## CYP40 (Peptidyl-prolyl cis-trans isomerase CYP40) in Arabidopsis thaliana

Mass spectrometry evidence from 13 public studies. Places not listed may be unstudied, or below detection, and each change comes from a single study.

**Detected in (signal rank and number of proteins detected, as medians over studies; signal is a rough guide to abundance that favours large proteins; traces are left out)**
cell suspension culture  rank 980 of 4800 (1 study)
mature pollen  rank 1600 of 3700 (1 study)
cultured cells  rank 1600 of 3100 (2 studies, 810 to 2400)
seedling  rank 3000 of 6000 (4 studies, 1000 to 4600)
root  rank 4700 of 7600 (3 studies, 2800 to 4900)

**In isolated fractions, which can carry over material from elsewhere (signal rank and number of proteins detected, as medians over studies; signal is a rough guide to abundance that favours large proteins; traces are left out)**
cell suspension culture, soluble fraction  rank 800 of 6000 (1 study)

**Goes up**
nitrogen starvation vs control with nitrogen — Arabidopsis thaliana Col-0 plants — 1.6× (n=4)
nitrogen starvation vs control with nitrogen, in atg8 nine-gene mutant — Arabidopsis thaliana plants — 2.3× (n=4)